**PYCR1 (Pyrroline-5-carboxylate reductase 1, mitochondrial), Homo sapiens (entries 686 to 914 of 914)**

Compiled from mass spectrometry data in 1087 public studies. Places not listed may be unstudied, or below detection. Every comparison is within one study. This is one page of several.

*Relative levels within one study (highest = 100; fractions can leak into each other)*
GIN28 cells membranes 100, astrocytes membranes 60, GIN31 cells membranes 36, GIN8 cells membranes 17
PANC-1 and stellate cell co-culture 100, PANC-1 cells 97, pancreatic stellate cells 32
OVSAHO cells 100, CaOV3 cells 58, IGROV1 cells 45, ES-2 cells 44, down to SK-OV-3 cells 30
gastric tumor tissue 100, gastric tumor tissue immune cells 17
K562 cells 100, NOMO-1 cells 22, MOLM-16 cells 11
BT-549 cells 100, MDA-MB-231 cells 66, MCF10A cells 32
fractions of HEK293T cells: whole 100, REEP5-positive ER membrane vesicles 99, microsomes 44
fractions of MDA-MB-231 cells: motile vesicles 100, blebbisomes 42, large extracellular vesicles 13, small extracellular vesicles 4

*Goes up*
human 22Rv1 prostate cancer cells; long-term zinc treatment vs untreated: 1.7× (n=3)
human 22Rv1 prostate cancer cells vs human RWPE-1 benign prostate epithelial cells; 22Rv1 prostate cancer cells vs benign RWPE-1 cells, both in MEM: 3.6× (n=3)
human A673 Ewing sarcoma cells with doxycycline-inducible EWSR1-FLI1 shRNA; doxycycline-induced EWSR1-FLI1 knockdown vs untreated: 1.6× (n=3)
ascending colon biopsies from pediatric patients; Crohn's disease affected area vs control: 2.2× (n=32)
ascending colon biopsies from pediatric patients; ulcerative colitis affected area vs control: 2.3× (n=30)
primary B cells isolated from human peripheral blood and cultured; EBV infection (2 days) vs uninfected: 6.3× (n=3)
primary B cells isolated from human peripheral blood and cultured; EBV infection (4 days) vs uninfected: 7.5× (n=3)
primary B cells isolated from human peripheral blood and cultured; EBV infection (7 days) vs uninfected: 7.2× (n=3)
primary B cells isolated from human peripheral blood and cultured; EBV infection (14 days) vs uninfected: 9.8× (n=3)
primary B cells isolated from human peripheral blood and cultured; EBV infection (28 days) vs uninfected: 9.5× (n=3)
surgically resected breast tissue from patients with triple-negative breast cancer; triple-negative breast tumor vs matched adjacent non-tumor tissue: 8.6× (n=9)
human BT-549 breast cancer cells vs human MCF-10A breast epithelial cells; BT-549 triple-negative breast cancer cells vs non-tumorigenic MCF-10A cells: 3.1× (n=9)
human CD8+ T cells isolated from peripheral blood; anti-CD3/CD28 activation with IL-2 (24 h) vs unstimulated: quantified only in CD8 24 h (n=3)
primary chronic lymphocytic leukemia B cells from peripheral blood of patients, cultured ex vivo; 48 h after BCR stimulation vs before stimulation: quantified only in 48 h (n=6)
primary chronic lymphocytic leukemia B cells from peripheral blood of patients, cultured ex vivo; 96 h after BCR stimulation vs before stimulation: quantified only in 96 h (n=6)
formalin-fixed paraffin-embedded tissue from colorectal cancer patients; primary colorectal cancer tumour vs normal colon tissue: 3.2× (n=16)
colon tissue from colorectal cancer patients; colorectal cancer tumor vs adjacent normal tissue: 3.3× (n=45)
colorectal adenocarcinoma tissue of colorectal cancer patients vs colonic mucosa of colorectal cancer patients; colorectal adenocarcinoma vs matched benign colonic mucosa: 4.5× (n=15)
esophageal biopsies from humans; Barrett's esophagus vs normal esophagus: 3.9× (n=5)
human EW-22 Ewing sarcoma cells with doxycycline-inducible EWSR1-FLI1 shRNA; doxycycline-induced EWSR1-FLI1 knockdown vs untreated: 1.6× (n=3)
laser-microdissected epithelial cells from human fallopian tube lesions and high-grade serous carcinoma; invasive carcinoma vs FOXJ1-negative epithelium: 1.9× (n=6)
human HEK293 cells; MRPS27 knockout vs wild type: 1.7× (n=4)
human HEK293 cells; Tim8b knockout vs wild type, both untreated: 1.6× (n=3)
human HEK293 wild-type cells; hypoxia (1% O2, 1 week) vs normoxia (21% O2): 2.8× (n=3)
human HEK293T cells; DMAC1 knockout vs wild type: 2.3× (n=3)
human HEK293T cells; NDUFA8 knockout vs wild type: 1.8× (n=3)
human HEK293T cells; NDUFAF4 knockout vs wild type: 1.6× (n=3)
human HEK293T cells; NDUFB3 knockout vs wild type: 1.8× (n=3)
human HEK293T cells; ATP5PD knockout vs wild type: 2.1× (n=3)
human HEK293T cells; 15 µM BI8626 (24 h) vs DMSO vehicle: 2× (n=4)
CD34-positive hematopoietic stem cells from mobilized peripheral blood of healthy donors, expanded in vitro; 14 days on 3D PDMS scaffolds vs day 0: 1.7× (n=4)
human Hep3B hepatoma cells with endogenous PNPLA3 (HiBiT-tagged); PNPLA3-I148M vs wild-type PNPLA3: 1.3× (n=8)
human embryonic stem cell-derived skeletal muscle myotubes (GENEA016 line) differentiated in culture; testosterone, follistatin and myokine cocktail combined vs untreated: 1.7× (n=3)
human embryonic stem cell-derived skeletal muscle myotubes (GENEA016 line) differentiated in culture; follistatin vs untreated: 2× (n=3)
human HMC3 microglial cells; narciclasine (24 h) vs DMSO: 1.9× (n=3)
human HMC3 microglial cells; Torin2 (24 h) vs DMSO: 2× (n=3)
human HT29 colorectal cancer cells; PHD2 and GSTP1 double knockout vs control: 1.6× (n=3)
ileal biopsies from patients with Crohn's disease; ulcer edge vs paired non-involved tissue: 1.8× (n=8)
human IMR-32 neuroblastoma cells stably transduced with shRNA lentivirus; PHLDA1 silencing vs control shRNA: 1.9× (n=5)
proliferative early-passage human IMR90 lung fibroblasts; serum starvation (0.01% FBS, 1 day) vs complete medium: 2.7× (n=3)
induced hepatocytes differentiated from human iPSCs in culture vs human induced pluripotent stem cells; induced hepatocytes vs iPSCs, both control: 5.4× (n=5)
human iPSC-derived cells carrying doxycycline-inducible NGN2, cultured feeder-free; day 14 of neuronal induction vs undifferentiated iPSCs: 1.7× (n=3)
human induced pluripotent stem cells 201B7 vs human dermal fibroblasts HDF1388 in culture; iPSC 201B7 vs parental dermal fibroblasts: 1.8× (n=3)
intestinal biopsies (ileum or colon) from newly diagnosed, treatment-naive patients and healthy controls; Crohn's disease vs healthy control: 2.4× (n=67)
human NGN3-inducible iPSC-derived neurons (NGN3m line) differentiated in culture; day 5 vs day 0 of doxycycline-induced NGN3 differentiation: 2.4× (n=3)
human NGN3-inducible iPSC-derived neurons (NGN3m line) differentiated in culture; day 5 vs day 3 of doxycycline-induced NGN3 differentiation: 2.1× (n=3)
human Ff-I01 iPSCs differentiated into hepatocyte-like cells in 2D culture; day 11 of differentiation vs day 0 iPSCs: 1.3× (n=3)
human Ff-I01 iPSCs differentiated into hepatocyte-like cells in 2D culture; day 13 of differentiation vs day 0 iPSCs: 3.2× (n=3)
human Ff-I01 iPSCs differentiated into hepatocyte-like cells in 2D culture; day 17 of differentiation vs day 0 iPSCs: 10× (n=2)
human Ff-I01 iPSCs differentiated into hepatocyte-like cells in 2D culture; day 21 of differentiation vs day 0 iPSCs: 5.8× (n=3)
human K029A melanoma cells; pitavastatin (24 h) vs DMSO, in BRAF-inhibitor resistant cells: 1.3× (n=3)
human K562 cells with SNORD91A gene inactivated; PMA vs untreated, in SNORD91A-inactivated cells: 1.6× (n=4)
kidney organoids differentiated from human induced pluripotent stem cells; day 34 vs day 22 of differentiation: 2× (n=3)
formalin-fixed paraffin-embedded liver tissue from patients with hepatocellular carcinoma; lymphocyte-rich hepatocellular carcinoma vs adjacent normal tissue: 3.6× (n=13)
human LNCaP prostate cancer cells grown as 3D organoids in matrix; apalutamide-resistant vs parental: 1.6× (n=4)
human LNCaP prostate cancer cells vs human RWPE-1 benign prostate epithelial cells; LNCaP prostate cancer cells vs benign RWPE-1 cells, both in MEM: 11× (n=3)
lung tissue of non-small cell lung cancer patients; lung tumor vs normal tumor-adjacent tissue: 6.1× (n=25)
IL-2 expanded human MAIT cells isolated from blood and cultured; stimulation (anti-CD3/CD28, IL-12, IL-18, 18 h) vs IL-2 only: 1.6× (n=4)
human MCF10A cells; TGF-β1 (10 days) vs untreated: 1.5× (n=2)
human MCF7 breast cancer cells; tamoxifen-resistant (TAMR) vs parental, both serum-starved and unstimulated: 1.7× (n=3)
human MCF7 breast cancer cells; long-term estrogen deprivation vs parental regular medium: 1.5× (n=3)
human MDA-MB-231 breast cancer cells; palbociclib (7 days) vs DMSO, serum-free medium for the last 24 h: 1.5× (n=3)
human MDA-MB-231 breast cancer cells vs human MCF-10A breast epithelial cells; MDA-MB-231 triple-negative breast cancer cells vs non-tumorigenic MCF-10A cells: 2× (n=9)
human MIA PaCa-2 pancreatic cancer cells; JPH203 vs untreated: 1.3× (n=3)
human MM.1S multiple myeloma cells; E14 (1 µM, 18 h) vs DMSO: 2.1× (n=4)
human MRC-5 lung fibroblast cells; baicalein vs control, both stimulated with TGF-β1: 1.5× (n=3)
primary human myotubes differentiated in culture from skeletal muscle myoblasts in serum-free medium; IGF1 supplementation vs none, day 3 of differentiation: 1.8× (n=4)
primary human myotubes differentiated in culture from skeletal muscle myoblasts in serum-free medium; IGF1 supplementation vs none, day 10 of differentiation: 1.5× (n=4)
primary human myotubes differentiated in culture from skeletal muscle myoblasts in serum-free medium; day 10 vs day 1 of differentiation, with IGF1: 1.8× (n=4)
human OCI-Ly18 diffuse large B cell lymphoma cells; EZH2 inhibitor vs DMSO: 1.6× (n=4)
human OCI-Ly18 diffuse large B cell lymphoma cells; DOT1L inhibitor plus EZH2 inhibitor vs DMSO: 1.9× (n=4)
human OCI-Ly8 diffuse large B cell lymphoma cells; EZH2 inhibitor vs DMSO: 1.6× (n=4)
human OCI-Ly8 diffuse large B cell lymphoma cells; DOT1L inhibitor plus EZH2 inhibitor vs DMSO: 1.7× (n=4)
human OE33 oesophageal adenocarcinoma cells; radioresistant OE33R vs parental radiosensitive OE33P: 1.7× (n=4)
human OMM2.5 uveal melanoma cells expressing Cas9 with a doxycycline-inducible CDS2 sgRNA; doxycycline-induced CDS2 knockout vs DMSO vehicle: 1.8× (n=3)
pancreatic cells differentiated in vitro from human embryonic stem cell line HUES8; day 59 duct-like organoids vs day 13 pancreatic progenitors: 4.1× (n=3)
human PC3 prostate cancer cells vs human RWPE-1 benign prostate epithelial cells; PC3 prostate cancer cells vs benign RWPE-1 cells, both in MEM: 2.5× (n=3)
laser-microdissected cells from formalin-fixed prostate tissue of a patient with signet ring cell carcinoma; signet ring carcinoma cells vs non-cancerous epithelial cells: 2.8× (n=3)
human ReNcell neural stem cells differentiated into neurons; day 18 vs day 0 of neuronal induction, 2D culture: 1.6× (n=2)
in vitro differentiated human SGBS adipocytes; 10 µM TBBPA vs DMSO (8 days): 2.6× (n=4)
in vitro differentiated human SGBS adipocytes; 10 µM TCBPA vs DMSO (8 days): 1.7× (n=4)
human SH-SY5Y neuroblastoma cells; FT671 vs DMSO, undifferentiated: 1.8× (n=3)
human SH-SY5Y neuroblastoma cells; retinoic acid in 10% FBS for 6 days vs undifferentiated: 1.5× (n=3)
human SH-SY5Y neuroblastoma cells; differentiation for 10 days vs undifferentiated, wild type: 1.9× (n=3)
human SW620 colorectal adenocarcinoma cells vs human SW480 colorectal adenocarcinoma cells; SW620 vs SW480 cells: 1.8× (n=3)
in vitro stimulated primary human T cells; chronic vs acute stimulation at day 6: 2.9× (n=3)
in vitro stimulated primary human T cells; chronic vs acute stimulation at day 8: 7× (n=3)
PMA-differentiated human THP-1 macrophages; MVA infection (12 h) vs mock-infected (12 h): 1.4× (n=2)
PMA-differentiated human THP-1 macrophages; MVA infection with cytosine arabinoside (12 h) vs mock-infected (12 h): 1.3× (n=2)

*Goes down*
BRAF-inhibitor-resistant human A375R melanoma cells selected with PLX4032; CR-1-31-B (10 nM, 36 h) vs DMSO: 1.5× (n=4)
human A549 lung carcinoma cells; PRDX6 knockdown vs control siRNA: 1.8× (n=3)
human A549 lung carcinoma cells; PRDX6 knockdown vs control siRNA, both with 4 Gy ionizing radiation: 1.9× (n=3)
human ASC/TERT1 adipose-derived mesenchymal stem cells carrying an empty vector; osteogenic induction for 14 days vs growth medium (day 0), mock control cells: 2.4× (n=3)
chromatin fraction of human BLaER1 cells; 24 h after induction vs uninduced, both DMSO vehicle: 1.7× (n=3)
human Calu-3 cells; SARS-CoV-2 infection (24 h) vs mock: 1.4× (n=3)
engineered cardiac microtissues from human embryonic stem cell-derived cardiomyocytes and fibroblasts; hESC-macrophage engraftment vs no macrophages, day 3: 2.3× (n=7)
engineered cardiac microtissues from human embryonic stem cell-derived cardiomyocytes and fibroblasts; hESC-macrophage engraftment vs no macrophages, day 14: 2.8× (n=9)
human cerebral organoids derived from stem cells; day 70 vs day 0 of differentiation: 1.9× (n=4)
human cerebral organoids derived from stem cells; day 120 vs day 0 of differentiation: 1.8× (n=4)
human CHLA-10 Ewing sarcoma cells with doxycycline-inducible EWSR1-FLI1 shRNA; doxycycline-induced EWSR1-FLI1 knockdown vs untreated: 1.9× (n=3)
10-week cortical organoids differentiated from human induced pluripotent stem cells vs human induced pluripotent stem cells (UCLiOO017-A-1 line); cortical organoids (IDMA medium) vs undifferentiated iPSCs: 1.9× (n=3)
10-week cortical organoids differentiated from human induced pluripotent stem cells vs human induced pluripotent stem cells (UCLiOO017-A-1 line); cortical organoids (BrainPhys medium) vs undifferentiated iPSCs: 2.1× (n=3)
cultured human cells; FBL knockdown vs scrambled control, 96 h: 1.4× (n=3)
normal human dermal fibroblasts cultured in vitro; conversion into adipocyte-like cells vs non-converted fibroblasts: 2.4× (n=6)
adipocytes differentiated in culture from stromal vascular fraction cells of human subcutaneous adipose tissue; rosiglitazone vs solvent control: 2.9× (n=7)
embryoid bodies differentiated from human HS980 embryonic stem cells vs human HS980 embryonic stem cells; embryoid body differentiation vs undifferentiated stem cells: 1.4× (n=3)
human GSC456 glioblastoma stem cells; YRDC knockdown vs control knockdown, both in high threonine medium: 1.4× (n=4)
human HAP1 cells; NAA35 knockout vs wild type: 2.7× (n=4)
human HCC827 lung adenocarcinoma cells; gefitinib-resistant HCC827/GR vs parental HCC827: 1.8× (n=3)
human FreeStyle 293-F (HEK293) suspension cells; AAV5 triple transfection (72 h) vs mock transfection: 2.4× (n=3)
human HEK293 cells; alternative oxidase expression vs none, in COX6B1 knockout cells: 2.1× (n=3, technical repeats)
human HEK293 cells; AOX expression in COX6B1 knockout vs COX6B1 knockout: 2.3× (n=3)
human HEK293 cells; ATP5F1B knockout vs wild type: 2.9× (n=3)
human HEK293T cells; MLN4924 vs DMSO in complete medium: 2.4× (n=4)
hepatic progenitor cells (day 9 of differentiation) derived from human embryonic stem cells; HNF4A DNA-binding domain deletion vs wild type, at day 9: 2.1× (n=4)
immature hepatocytes (day 16 of differentiation) derived from human embryonic stem cells; HNF4A DNA-binding domain deletion vs wild type, at day 16: 1.7× (n=4)
human HT-1080 fibrosarcoma cells; miR-940 overexpression vs control pre-miR transfection: quantified only in control miR (n=4)
human imBMEP-A immortalized bone marrow erythroid progenitor cells; day 7 vs day 0 of differentiation: 2.2× (n=8)
proliferative early-passage human IMR90 lung fibroblasts; hydrogen peroxide (2 h, lysed 24 h later) vs untreated: 1.5× (n=3)
human hiPSC-derived Ngn2-induced neurons vs human hiPSCs; Ngn2-induced neurons (18 days) vs hiPSCs: 3.1× (n=2)
H9 human embryonic stem cells differentiating into induced neurons by NGN2 induction; day 1 vs day 0 of neuronal differentiation: 1.3× (n=2)
H9 human embryonic stem cells differentiating into induced neurons by NGN2 induction; day 2 vs day 0 of neuronal differentiation: 1.5× (n=2)
H9 human embryonic stem cells differentiating into induced neurons by NGN2 induction; day 4 vs day 0 of neuronal differentiation: 2.1× (n=2)
H9 human embryonic stem cells differentiating into induced neurons by NGN2 induction; day 6 vs day 0 of neuronal differentiation: 3× (n=2); this study has 3 more such comparisons
human iPSC-derived NGN2-induced glial-free excitatory neurons (igNeurons) differentiated from iPSCs; 9 days of differentiation vs undifferentiated iPSCs: 1.5× (n=3)
human iPSC-derived NGN2-induced glial-free excitatory neurons (igNeurons) differentiated from iPSCs; day 15 vs day 9 of differentiation: 2.2× (n=3)
human iPSC-derived NGN2-induced glial-free excitatory neurons (igNeurons) differentiated from iPSCs; day 40 neurons vs undifferentiated iPSCs: 4.8× (n=3)
human iPSC-derived cardiomyocytes; day 60 vs day 5 of maturation, wild type: 3.9× (n=3)
human iPSC-derived cardiomyocytes; day 60 vs day 5 of maturation, cTnC D65A mutant: 4.2× (n=3)
human induced pluripotent stem cells differentiated into keratinocytes in culture; passage 0 vs day 17 of differentiation: 1.7× (n=5)
human jejunal enteroids derived from adult stem cells; apical-out suspension culture vs Matrigel culture, both in differentiation medium for 6 days: 4.7× (n=4)
human K029A melanoma cells; chronic BRAF-inhibitor resistant vs parental, both DMSO-treated: 2.4× (n=3)
fresh-frozen tumour tissue from patients with liver or bile duct cancers; hepatocellular carcinoma vs intrahepatic cholangiocarcinoma on normal liver: 2.2× (n=6)
membrane proteins from human lung adenocarcinoma cell lines; CL1-5 cell line vs CL1-0 cell line: 6.7× (n=3)
early-stage non-small cell lung cancer tumours; squamous cell carcinoma vs adenocarcinoma: 1.6× (n=32)
primary non-small cell lung tumours from patients; squamous cell carcinoma vs adenocarcinoma: 2.5× (n=24)
human MCF7 breast cancer cells; STARD7 shRNA knockdown vs control shRNA: 2.1× (n=3)
human MDA-MB-231 triple-negative breast cancer cells; TR-57 (150 nM, 48 h) vs DMSO vehicle: 5× (n=11)
human MDA-MB-435 cells; CPYPP (10 µM, 24 h) vs untreated: 2.1× (n=2)
mitochondria isolated from COX4I1-knockout human MOLM-13 leukemia cells; wild-type COX4I1 cDNA vs empty vector: 1.3× (n=3)
formalin-fixed paraffin-embedded pancreas tissue from people; acinar cell carcinoma vs normal: 2.8× (n=9)
formalin-fixed paraffin-embedded pancreas tissue from people; pancreatoblastoma vs normal: 6.6× (n=9)
formalin-fixed paraffin-embedded pancreas tissue from people; pancreatic ductal adenocarcinoma vs normal: 4.4× (n=9)
formalin-fixed paraffin-embedded pancreas tissue from people; pancreatoblastoma vs acinar cell carcinoma: 2.2× (n=10)
human PaTu-8902 pancreatic cancer cells; 5 uM brequinar (7 days) vs DMSO: 1.6× (n=3)
neurons differentiated from human pluripotent stem cells; fragile X syndrome vs control: 1.5× (n=4)
human PSN1 pancreatic cancer cells; JNJ-64619178 plus indisulam (96 h) vs DMSO: 2× (n=8)
human SEM B-cell acute lymphoblastic leukemia cells carrying an auxin-inducible degron on CTCF; CTCF degradation by IAA (48 h) vs untreated: 1.6× (n=3)
human SH-SY5Y neuroblastoma cells; differentiated vs undifferentiated, wild type: 2.3× (n=3)
human SUM159 breast cancer cells; MZ1-resistant vs parental: 1.6× (n=4)
PMA-differentiated human THP-1 macrophages vs human THP-1 cells; PMA-differentiated M0 macrophages vs undifferentiated THP-1 monocytes: 4.8× (n=3)
human naive pluripotent stem cells differentiated in 2D culture toward trophectoderm; 2% DMSO vs N2B27 medium without DMSO: 3.2×
human U-2 OS osteosarcoma cells; 32 °C vs 37 °C in CPSF6 knockdown cells: 1.5× (n=4)
tissue-engineered human veins; reconditioning with whole blood vs decellularized: 1.6× (n=15)

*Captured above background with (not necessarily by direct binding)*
affinity purifications from human cells expressing SARS-CoV-2 Nsp1; Nsp1 pull-down vs control pull-down: 110× (n=3)
anti-FLAG pull-downs from human cells expressing FLAG-tagged constructs; RP11-433J24.5 microprotein pull-down vs FLAG control: quantified only in RP11-433J24.5 bait (n=3)
streptavidin pull-downs from human cultured cells expressing BirA*-Flag fusions; PHB2-BirA*-Flag pull-down vs BirA*-Flag alone: 8.1× (n=3)
GFP-nanobody pull-downs from human endothelial cells expressing mEGFP-tagged proteins; mEGFP-STXBP5 VAMP-like domain pull-down vs mEGFP alone: 7.6× (n=3)
streptavidin pull-downs of BioID-labelled proteins from human Flp-In T-REx 293 cells; RPAP3 BioID vs EGFP BioID, with FBS: quantified only in RPAP3 FBS (n=3)
streptavidin pull-downs of BioID-labelled proteins from human Flp-In T-REx 293 cells; RPAP3 BioID vs EGFP BioID, starvation: quantified only in RPAP3 starved (n=3)
streptavidin pull-downs of BioID-labelled proteins from human Flp-In T-REx 293 cells; UXT BioID vs EGFP BioID, starvation: quantified only in UXT starved (n=3)
lysosome immunoprecipitates (LysoIP, HA-tagged) from patient-derived glioblastoma stem-like cells vs FLAG-tag control immunoprecipitates from patient-derived glioblastoma stem-like cells; HA lysosome IP vs FLAG control IP, both DMSO-treated: 2.8× (n=4)
anti-FLAG pull-downs from human haploid cells infected with influenza A/PR8 virus; PB2-FLAG virus pull-down vs untagged virus pull-down, in wild-type cells: quantified only in WT cells, PB2-FLAG (n=9)
streptavidin pull-downs of biotinylated proteins from human HCT116 cells expressing endogenous miniTurbo fusions; TOM20-miniTurbo BioID vs CPT1A-miniTurbo BioID control: 3.8× (n=2)
GFP-Trap pull-downs from chromatin-enriched extracts of human HCT116 cells; CSA-mClover pull-down vs untagged parental cell pull-down: 2.3× (n=6)
anti-GFP pull-downs from human HEK293 cells infected with ASFV; GFP-MGF360-21R pull-down vs GFP alone: 46× (n=3)
anti-FLAG pull-downs of mitochondria from human HEK293 Flp-In T-REx cells; FLAG-TOM20 pull-down vs control pull-down: 5.5× (n=4)
streptavidin pull-downs from human HEK293 Flp-In cells expressing doxycycline-induced TurboID-NUDT5, grown with adenosine and biotin vs streptavidin pull-downs from human HEK293 Flp-In cells expressing doxycycline-induced TurboID-GFP, grown with adenosine and biotin; TurboID-NUDT5 vs TurboID-GFP: 9.9× (n=3)
antibody-guided proximity-labeling pull-downs from human HEK293T cells; anti-SSBP1 antibody vs control IgG: 5.4× (n=3)
Halo-tag affinity purifications from transiently transfected human 293T cells; Halo-SAP25 1-200 pull-down vs Halo alone: quantified only in SAP25 1-200 (n=2)
Halo-tag affinity purifications from transiently transfected human 293T cells; Halo-SAP25 del110-119 pull-down vs Halo alone: quantified only in SAP25 del110-119 (n=3)
Halo-tag affinity purifications from transiently transfected human 293T cells; Halo-SAP25 del21-40 pull-down vs Halo alone: quantified only in SAP25 del21-40 (n=3)
Halo-tag affinity purifications from transiently transfected human 293T cells; Halo-SAP25 LL149-150AA pull-down vs Halo alone: quantified only in SAP25 LL149-150AA (n=3)
Strep affinity pull-downs from human HEK293T cells; TwinStrep-AMPK alpha1 pull-down vs vector control pull-down: 16× (n=3)
StrepII pull-downs from human HEK293T cells; StrepII-GIGYF2 pull-down vs mock transfection beads: 14× (n=3)
StrepII pull-downs from human HEK293T cells; StrepII-GIGYF2 pull-down with RNase A vs mock transfection beads: 24× (n=3)
StrepII pull-downs from human HEK293T cells; StrepII-GIGYF2 pull-down from spliceostatin A-treated cells vs mock transfection beads: 14× (n=3)
anti-GFP pull-downs from human HEK293T cells transiently expressing GFP-fusion proteins; GFP-TRIB2 pull-down vs GFP alone: 3.8× (n=3)
anti-GFP pull-downs from human HEK293T cells transiently expressing split-Venus fragments; FAM134C homodimer pull-down vs Venus fragments alone: 3.3× (n=3)
BioID streptavidin pull-downs from human HEK293T cells; TRMT112-BirA* pull-down vs eGFP-BirA*: quantified only in TRMT112 WT (n=5)
pull-downs of SFB-tagged proteins from human HEK293T cells; SFB-FAM134B pull-down vs SFB-empty pull-down, both with non-targeting siRNA: 4.3× (n=3)
streptavidin pull-downs of APEX2-biotinylated proteins from human HEK293T cells; lysosomal APEX2 (LAMP1) vs cytosolic APEX2 (NES): 2.7× (n=3)
anti-FLAG pull-downs from human HEK293T cells; NUDT5-3xFlag pull-down vs untagged control pull-down: 760× (n=3, technical repeats)
anti-FLAG pull-downs from human HEK293T cells; NUDT5 Y74F-3xFlag pull-down vs untagged control pull-down: 510× (n=3, technical repeats)
anti-FLAG pull-downs from human Huh7 cells; ATG7(2) pull-down vs empty vector pull-down: 2.1× (n=3)
streptavidin pull-downs of BioID fusions from human LNCaP cells; FOXA1-BioID vs GFP-BioID: 2.6× (n=3)
anti-FLAG pull-downs from human LS174T colon epithelial cells; IRE1β-FLAG pull-down vs control without transgene: 2.5× (n=3)
streptavidin pull-downs of newly synthesized extracellular matrix proteins from human NCI-H358 lung carcinoma cells grown in decellularized rat lung scaffolds; Ac4GalNAz-labelled pull-down vs vehicle (DMSO) pull-down: 2.8× (n=3)
anti-HA pull-downs from human SK-N-BE2 neuroblastoma cells expressing HA-tagged proteins; HA-NPHP4 wild-type pull-down vs HA-GFP alone: 2.5× (n=4)
anti-HA pull-downs from human SK-N-BE2 neuroblastoma cells expressing HA-tagged proteins; HA-NPHP4 S862N pull-down vs HA-GFP alone: 2.9× (n=4)
anti-ARID1A co-immunoprecipitations from human UROtsa urothelial cells; ARID1A antibody pull-down vs IgG control: 220× (n=3)

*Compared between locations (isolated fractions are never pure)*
Homo sapiens; primary adipocytes vs stromal vascular fraction: 2.4× higher (n=7)
Homo sapiens; blood outgrowth endothelial cells vs umbilical vein endothelial cells, both untreated: 2.1× higher (n=3)
archival FFPE triple-negative breast cancer tissue, laser-microdissected cellular neighborhoods; immune-enriched vs tumor-enriched cellular neighborhood: 4.3× lower (n=4)
conditioned medium of human DiFi colorectal cancer cells; supermeres vs extracellular vesicle pellet, 3D culture: quantified only in EV pellet 3D (n=3)
Homo sapiens foreskin fibroblasts; nuclear vs cytoplasmic fraction, mock-infected: 1.6× lower (n=3)
Homo sapiens; tumor cell regions vs cancer-associated fibroblast regions: quantified only in Tumor cells (n=3)
Homo sapiens plasma membrane; HBMEC/ciB vs hCMEC/D3 plasma membrane: 3.3× lower (n=3)
Homo sapiens HEK293F cells; nuclear fraction vs cytoplasmic fraction: 2.6× higher (n=4)
human HEK293T cells expressing cleavable epitope-tagged REEP5; microsomes vs cell lysate: 2.4× lower (n=3)
Homo sapiens; hepatic stellate cells vs hepatocytes: 53× higher (n=3)
Homo sapiens; HepG2 cells vs PH5CH hepatocytes: 9.7× higher (n=3)
Homo sapiens; HLE cells vs PH5CH hepatocytes: 11× lower (n=3)
Homo sapiens; HT-29 cells vs iPSCs: 1.3× higher (n=3)
Homo sapiens; HUVECs vs iPSCs: 2.5× lower (n=3)
Homo sapiens; hiPS cells vs HEK293 cells, both carrying inducible KRAB-dCas9: 4× higher (n=3)
Homo sapiens; KURAMOCHI vs OVSAHO cells: 2.2× lower (n=6)
Homo sapiens; liver sinusoidal endothelial cells vs hepatocytes: 20× higher (n=3)
Homo sapiens; MCF-7 vs HEK293 cells: 2.2× higher (n=3)
extracellular vesicles from human MDA-MB-231 breast cancer cells; MoVes vs small EVs: 28× higher (n=3)
Homo sapiens; hSYN1::dTomato+ neurons vs SOX2::EGFP+ progenitors at day 40: 1.5× lower (n=3)
Homo sapiens; ductal organoids vs exocrine tissue: 5.8× higher (n=2)
Homo sapiens; islets vs exocrine tissue, non-pregnant: 3.4× lower (n=6)
Homo sapiens; PC3 vs 22RV1 cells, both vehicle controls in full medium: 1.7× lower (n=2)
Homo sapiens; subacromial bursa vs supraspinatus tendon: 1.9× lower (n=7)
human SW480 colorectal cancer cells; small extracellular vesicles vs cell lysate: quantified only in SW480 lysate (n=3)
human SW620 colorectal cancer cells; small membrane-bound remnants vs cell lysate: 2.7× lower (n=3)
Homo sapiens; fibroblast-like synoviocytes vs mesenchymal stromal cells: 3× lower (n=5)

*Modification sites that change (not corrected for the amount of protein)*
S233 phosphorylation (P32322): human DLD-1 cells; 10% serum (10 min) vs untreated: 25× lower (n=4)
S301 phosphorylation (P32322): human pluripotent stem cells differentiating into cerebral organoids; 4 days vs 0 min of differentiation: 1.3× lower (n=4)
S301 phosphorylation (P32322): human pluripotent stem cells differentiating into cerebral organoids; 8 days vs 0 min of differentiation: 1.3× lower (n=4)